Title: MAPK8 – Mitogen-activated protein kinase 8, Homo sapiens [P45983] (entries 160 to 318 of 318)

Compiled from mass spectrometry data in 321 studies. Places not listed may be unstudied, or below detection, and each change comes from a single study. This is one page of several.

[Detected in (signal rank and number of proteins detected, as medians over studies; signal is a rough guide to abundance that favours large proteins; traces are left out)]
hESC-derived organoids; rank 4200 of 7200 (1 study)
A549-ACE2 cells; rank 3900 of 6300 (1 study)
mobilized peripheral blood CD34+ cells; rank 4500 of 8300 (1 study)
LPS141 cells; rank 4500 of 8200 (1 study)
Huh7 cells; rank 4500 of 8200 (5 studies, 3200 to 4900)
Jurkat cells; rank 4300 of 7500 (7 studies, 2100 to 5000)
NCI-H1975 cells; rank 4400 of 7900 (1 study)
midbrain organoids; rank 4000 of 6300 (1 study)
choroid plexus organoids; rank 4000 of 6300 (1 study)
T47D cells; rank 4000 of 6200 (2 studies, 3600 to 4300)
DU145 cells; rank 4000 of 6200 (2 studies)
iPSC-derived macrophages; rank 4800 of 9100 (1 study)
A549 cells; rank 4400 of 7500 (12 studies, middle half 3500 to 5100)
OV81.2 cells; rank 4300 of 7200 (1 study)
HCT-15 cells; rank 3700 of 5400 (1 study)
SCaBER cells; rank 3700 of 5400 (1 study)
QBI-293 cells; rank 4300 of 7000 (1 study)
A549 cells (Homo sapiens with Simian adenovirus Y25 with Severe acute respiratory syndrome coronavirus 2); rank 4100 of 6400 (1 study)
A549 cells (Homo sapiens with Influenza A virus); rank 4800 of 8800 (2 studies)
DLD-1 cells; rank 4900 of 8900 (3 studies, 4300 to 5500)
MCF10A cells; rank 4400 of 7300 (3 studies, 3100 to 5000)
iPSC-derived endothelial cells; rank 4200 of 6700 (1 study)
HMy2.C1R cells; rank 4600 of 7700 (1 study)
AML cells; rank 4100 of 6200 (2 studies, 3600 to 4600)
SK-MEL-147 cells; rank 4600 of 8000 (1 study)
KM12C cells; rank 4300 of 6800 (1 study)
endothelial colony forming cells; rank 4800 of 8300 (1 study)
colon cancer cells; rank 4100 of 6100 (1 study)
BLM cells; rank 4600 of 7700 (1 study)
iPSC-derived cardiomyocytes; rank 5000 of 8800 (2 studies, 4400 to 5500)
urothelial cells (Homo sapiens with BK polyomavirus); rank 4600 of 7500 (1 study)
articular chondrocytes; rank 4500 of 7200 (1 study)
organotypic epidermis; rank 4300 of 6700 (1 study)
MCF7 cells; rank 4700 of 7600 (8 studies, middle half 4200 to 5400)
TT cells; rank 4800 of 8100 (1 study)
white matter; rank 4500 of 6900 (1 study)
PSN1 cells; rank 5100 of 8900 (1 study)
renal proximal tubular epithelial cells; rank 4700 of 7500 (1 study)
urothelial cells; rank 4700 of 7500 (1 study)
MIA PaCa-2 cells; rank 4500 of 7000 (3 studies, 3700 to 5700)
umbilical vein endothelial cells; rank 4400 of 6700 (1 study)
Ramos cells; rank 4400 of 6700 (2 studies, 4100 to 4800)
iPSC-derived astrocytes (Homo sapiens with JC polyomavirus); rank 4700 of 7600 (1 study)
HepG2 cells; rank 4900 of 8000 (8 studies, middle half 3700 to 5300)
renal proximal tubular epithelial cells (Homo sapiens with BK polyomavirus); rank 4700 of 7500 (1 study)
VCaP cells; rank 4600 of 7100 (1 study)
SW1463 cells; rank 5100 of 8600 (1 study)
NB1 cells; rank 5000 of 8300 (2 studies, 4200 to 5800)
Flp-In T-REx 293 cells; rank 5000 of 8300 (1 study)
Calu-3 cells (Homo sapiens with Severe acute respiratory syndrome coronavirus 2); rank 4700 of 7500 (2 studies, 4600 to 4900)
1321N1 cells; rank 5700 of 11000 (1 study)
GP2d cells; rank 4300 of 6200 (1 study)
cholangiocytes; rank 4800 of 7500 (1 study)
H460 cells; rank 4500 of 6500 (1 study)
Huh7 cells (Homo sapiens with MERS coronavirus); rank 4600 of 6900 (1 study)
HFFF-TERT fibroblasts (Homo sapiens with human cytomegalovirus); rank 4800 of 7300 (1 study)
A431 cells; rank 5100 of 7900 (1 study)
placenta barrier model; rank 4900 of 7200 (1 study)
COR-L24 cells; rank 5300 of 8500 (1 study)
HAP1 cells; rank 4900 of 7200 (3 studies, 4200 to 6000)
KBM-7 cells; rank 5000 of 7500 (1 study)
U-87 MG cells; rank 5200 of 7900 (2 studies, 4600 to 5700)
OCI-Ly1 cells; rank 5200 of 7900 (1 study)
Caco-2 cells; rank 5000 of 7400 (1 study)
Caco-2 cells (Homo sapiens with Severe acute respiratory syndrome coronavirus 2); rank 5100 of 7400 (1 study)
HT-29 cells; rank 5600 of 9100 (3 studies, 5200 to 6300)
colon organoids; rank 5100 of 7400 (1 study)
293T cells; rank 5200 of 7600 (1 study)
293T cells (Homo sapiens with Severe acute respiratory syndrome coronavirus 2); rank 5200 of 7600 (1 study)
BT-20 cells; rank 5400 of 8100 (1 study)
leukemic stem/progenitor cells; rank 5300 of 7800 (1 study)
SW480 cells; rank 5300 of 7900 (1 study)
SW620 cells; rank 5300 of 7900 (1 study)
KYSE-270 cells; rank 5500 of 8300 (1 study)
T-REx-293 cells; rank 5800 of 8900 (1 study)
NCI-H2030 cells; rank 5500 of 7900 (1 study)
SK-MEL-28 cells; rank 6600 of 11000 (1 study)
lymphoma cell lines; rank 6100 of 9100 (1 study)
colorectal tumor; rank 6800 of 10000 (1 study)

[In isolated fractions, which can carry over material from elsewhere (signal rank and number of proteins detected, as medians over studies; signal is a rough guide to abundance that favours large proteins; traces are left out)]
fibroblasts, cytosol (Homo sapiens with Murine respirovirus); rank 1100 of 5900 (1 study)
fibroblasts, cytosol; rank 1300 of 6100 (1 study)

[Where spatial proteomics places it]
cytosol; U2OS cells, HEK293 cells, SGBS preadipocytes, A549 cells

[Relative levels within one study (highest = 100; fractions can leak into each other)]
HCC1187 cells 100, LCC2 cells 74, HCC1569 cells 62, BT-549 cells 57, down to SK-BR-3 cells 48
HCC38 cells 100, HCC1143 cells 83, SUM149PT cells 72, BT-20 cells 70, down to HCC1419 cells 53
ALL-SIL cells 100, DND-41 cells 90, COG-LL-332h cells 81, HPB-ALL cells 76, down to TANOUE cells 23
U2OS cells 100, HCT116 cells 71, HEK293T cells 51, RPE1 cells 46
SNU-182 cells 100, HuH-6 cells 67, Huh7 cells 64, PH5CH hepatocytes 62, down to HLE cells 24
PANC-1 cells 100, HPAC cells 68, MIA PaCa-2 cells 60, Panc 10.05 cells 23, down to SW1990 cells 18
SNU-182 cells 100, Huh-6 cells 67, Huh7 cells 64, PH5CH cells 61, down to HLE cells 24
fractions of neural stem cells: cytosol 100, whole 81, nucleus 33

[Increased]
SARS-CoV-2 infection (24 h) vs mock [human Calu-3 cells]: 1.5× (n=3)
14 days of differentiation (PBS) vs undifferentiated [human neural stem cells differentiated in culture for 14 days vs human neural stem cells in culture]: 1.9× (n=3)
14 days on 2D polystyrene vs day 0 [CD34-positive hematopoietic stem cells from mobilized peripheral blood of healthy donors, expanded in vitro]: 1.5× (n=4)
Ngn2-induced neurons (18 days) vs hiPSCs [human hiPSC-derived Ngn2-induced neurons vs human hiPSCs]: 5.8× (n=2)
day 6 vs day 0 of neuronal differentiation [H9 human embryonic stem cells differentiating into induced neurons by NGN2 induction]: 1.5× (n=2)
day 8 vs day 0 of neuronal differentiation [H9 human embryonic stem cells differentiating into induced neurons by NGN2 induction]: 2× (n=2)
day 10 vs day 0 of neuronal differentiation [H9 human embryonic stem cells differentiating into induced neurons by NGN2 induction]: 2.3× (n=2)
day 12 vs day 0 of neuronal differentiation [H9 human embryonic stem cells differentiating into induced neurons by NGN2 induction]: 2.4× (n=2)
9 days of differentiation vs undifferentiated iPSCs [human iPSC-derived NGN2-induced glial-free excitatory neurons (igNeurons) differentiated from iPSCs]: 4.9× (n=3)
day 40 neurons vs undifferentiated iPSCs [human iPSC-derived NGN2-induced glial-free excitatory neurons (igNeurons) differentiated from iPSCs]: 3.2× (n=3)
day 7 of neuronal induction vs undifferentiated iPSCs [human iPSC-derived cells carrying doxycycline-inducible NGN2, cultured feeder-free]: 5.7× (n=3)
day 14 of neuronal induction vs undifferentiated iPSCs [human iPSC-derived cells carrying doxycycline-inducible NGN2, cultured feeder-free]: 5.2× (n=3)
iPSC 201B7 vs parental dermal fibroblasts [human induced pluripotent stem cells 201B7 vs human dermal fibroblasts HDF1388 in culture]: 3.1× (n=3)
day 3 of neuronal differentiation vs undifferentiated iPSCs [human KOLF2.1J iPSCs differentiated into neurons in culture]: 2× (n=5)
day 7 of neuronal differentiation vs undifferentiated iPSCs [human KOLF2.1J iPSCs differentiated into neurons in culture]: 3.4× (n=5)
day 10 of neuronal differentiation vs undifferentiated iPSCs [human KOLF2.1J iPSCs differentiated into neurons in culture]: 3.5× (n=5)
day 14 of neuronal differentiation vs undifferentiated iPSCs [human KOLF2.1J iPSCs differentiated into neurons in culture]: 3.6× (n=5); this study has 2 more such comparisons
day 3 vs day 0 of doxycycline-induced NGN3 differentiation [human NGN3-inducible iPSC-derived neurons (NGN3m line) differentiated in culture]: 2× (n=3)
day 5 vs day 0 of doxycycline-induced NGN3 differentiation [human NGN3-inducible iPSC-derived neurons (NGN3m line) differentiated in culture]: 2.2× (n=3)
basal-out suspension culture vs Matrigel culture, both in differentiation medium for 6 days [human jejunal enteroids derived from adult stem cells]: 2.3× (n=4)
LNCaP prostate cancer cells vs benign RWPE-1 cells, both in MEM [human LNCaP prostate cancer cells vs human RWPE-1 benign prostate epithelial cells]: 1.6× (n=3)
day 15 of differentiation vs day 0, wild type [human LUHMES cells differentiated towards neurons in culture]: 5.5× (n=3)
STARD7 shRNA knockdown vs control shRNA [human MCF7 breast cancer cells]: 1.7× (n=3)
retinoic acid (7 days) vs vehicle [human SH-SY5Y neuroblastoma cells]: 1.6× (n=3)
differentiated vs undifferentiated, wild type [human SH-SY5Y neuroblastoma cells]: 1.8× (n=3)
abrocitinib 4 weeks vs before treatment, lesional skin [skin tape strips from adults with moderate-to-severe atopic dermatitis, abrocitinib arm]: 1.8× (n=11)
chronic vs acute stimulation at day 8 [in vitro stimulated primary human T cells]: 2.7× (n=3)

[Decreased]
6 Gy irradiation (48 h) vs untreated, in PBRM1 knockout cells [human 1BR3-hTERT immortalized fibroblasts]: 1.6× (n=2)
BRAF-inhibitor-resistant A375R vs parental A375, both DMSO-treated [BRAF-inhibitor-resistant human A375R melanoma cells selected with PLX4032 vs human A375 melanoma cells]: 1.5× (n=4)
PR8 wild-type influenza A virus infection vs mock [human A549 cells]: quantified only in mock (n=6)
FBL knockdown vs scrambled control, 96 h [cultured human cells]: 1.4× (n=3)
cPDS vs untreated [human HEK293T cells]: 1.8× (n=5)
replicative senescent vs proliferative, both ATP-supplemented [NP-40-soluble fraction of human IMR90 lung fibroblasts]: 1.5× (n=4)
Inflachromene (5 days) vs untreated [proliferative early-passage human IMR90 lung fibroblasts]: 1.6× (n=3)
serum starvation (0.01% FBS, 1 day) vs complete medium [proliferative early-passage human IMR90 lung fibroblasts]: 1.6× (n=3)
day 7 of differentiation vs day 0 iPSCs [human Ff-I01 iPSCs differentiated into hepatocyte-like cells in 2D culture]: 1.3× (n=3)
day 11 of differentiation vs day 0 iPSCs [human Ff-I01 iPSCs differentiated into hepatocyte-like cells in 2D culture]: 1.6× (n=3)
day 13 of differentiation vs day 0 iPSCs [human Ff-I01 iPSCs differentiated into hepatocyte-like cells in 2D culture]: 2× (n=3)
day 17 of differentiation vs day 0 iPSCs [human Ff-I01 iPSCs differentiated into hepatocyte-like cells in 2D culture]: 4.1× (n=2)
day 21 of differentiation vs day 0 iPSCs [human Ff-I01 iPSCs differentiated into hepatocyte-like cells in 2D culture]: 2.5× (n=3)
long-term estrogen-deprived (LTED) vs parental, both serum-starved and unstimulated [human MCF7 breast cancer cells]: 1.7× (n=3)
long-term estrogen-deprived (LTED) cells in their own estrogen-free medium vs parental cells in normal medium [human MCF7 breast cancer cells]: 1.7× (n=3)
long-term estrogen deprivation vs parental regular medium [human MCF7 breast cancer cells]: 1.8× (n=3)
palbociclib (7 days) vs DMSO, in serum-containing medium [human MDA-MB-231 breast cancer cells]: 1.9× (n=2)
palbociclib (7 days) vs DMSO, serum-free medium for the last 24 h [human MDA-MB-231 breast cancer cells]: 1.6× (n=3)
radioresistant vs parental (radiosensitive) [human MDA-MB-231 triple-negative breast cancer cells]: 1.8× (n=3)
doxycycline-induced CDS2 knockout vs DMSO vehicle [human OMM2.5 uveal melanoma cells expressing Cas9 with a doxycycline-inducible CDS2 sgRNA]: 1.3× (n=3)
early-onset Alzheimer's disease vs age-matched cognitively unimpaired younger controls [post-mortem middle temporal lobe grey matter from human donors]: 1.6× (n=11)
temozolomide for 6 days vs untreated [human U251 glioblastoma cells under continuous temozolomide treatment]: 1.6× (n=5)
CPSF6 knockdown vs non-silencing control, both at 32 °C [human U-2 OS osteosarcoma cells]: quantified only in control 32 °C (n=4)

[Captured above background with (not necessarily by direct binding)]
probe XO44 (2 µM, 1 h) vs DMSO [probe-labelled proteins enriched by NeutrAvidin pull-down from human Jurkat cells]: 4.4× (n=3)

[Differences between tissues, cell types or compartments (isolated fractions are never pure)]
nucleus vs cytosol, resting cells [Homo sapiens CD4+ T cells]: 3.9× lower (n=3)
membrane/organelle fraction vs cytosol, resting cells [Homo sapiens CD4+ T cells]: 3.6× lower (n=3)
HLE cells vs PH5CH hepatocytes [Homo sapiens]: 2.5× lower (n=3)
nucleus vs whole cell input [human neural stem cells]: 2.3× lower (n=4)
nucleus vs cytosol [human neural stem cells]: 2.8× lower (n=4)
hSYN1::dTomato+ neurons vs SOX2::EGFP+ progenitors at day 40 [Homo sapiens]: 2.2× higher (n=3)
hSYN1::dTomato+ neurons vs SOX2::EGFP+ progenitors at day 60 [Homo sapiens]: 1.9× higher (n=3)
hSYN1::dTomato+ neurons vs SOX2::EGFP+ progenitors at day 90 [Homo sapiens]: 1.7× higher (n=3)
hSYN1::dTomato+ neurons vs SOX2::EGFP+ progenitors at day 120 [Homo sapiens]: 2× higher (n=3)

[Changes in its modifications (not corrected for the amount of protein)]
T183 phosphorylation (P45983): 10% serum (10 min) vs untreated [human DLD-1 cells]: 2.7× higher (n=4)
T183 and/or Y185 phosphorylation (P45983): vvDD-IL2 vaccinia virus infection vs mock [human PANC-1 pancreatic carcinoma cells]: 1.8× higher (n=4)
T188 phosphorylation (P45983): 10% serum (10 min) vs untreated [human BT-474 cells]: 4.9× higher (n=4)
Y185 phosphorylation (P45983): HBSS starvation (1 h) vs fed DMEM [human A549 cells]: 5.7× higher (n=6)
Y185 phosphorylation (P45983): RICTOR shRNA vs scrambled shRNA, both not irradiated [human ACHN kidney cancer cells with RICTOR shRNA vs human ACHN kidney cancer cells with scrambled shRNA]: 38× higher (n=4)
Y185 phosphorylation (P45983): 10% serum (10 min) vs untreated [human HaCaT cells]: 7.9× higher (n=4)
Y185 phosphorylation (P45983): Salmonella infection (30 min) vs uninfected [human HCT116 cells]: 13× higher (n=3)
Y185 phosphorylation (P45983): Salmonella infection (2 h) vs uninfected [human HCT116 cells]: 5.5× higher (n=3)
Y185 phosphorylation (P45983): Salmonella infection for 2 h vs 30 min [human HCT116 cells]: 2.2× lower (n=3)